## C04F12.5, Activin_recp domain-containing protein, Caenorhabditis elegans

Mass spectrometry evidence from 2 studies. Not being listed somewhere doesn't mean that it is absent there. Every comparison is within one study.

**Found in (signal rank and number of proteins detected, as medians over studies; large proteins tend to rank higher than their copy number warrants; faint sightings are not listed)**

* whole body; rank 2700 of 4900 (2 studies, 2200 to 3300)

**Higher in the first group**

* whole adult Caenorhabditis elegans worms fed E. coli HT115; tif-1A RNAi vs control RNAi at adult day 12: 2.3x (n=5)

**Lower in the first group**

* whole adult C. elegans worms; day 15 vs day 1 of adulthood, wild type: 2x (n=4)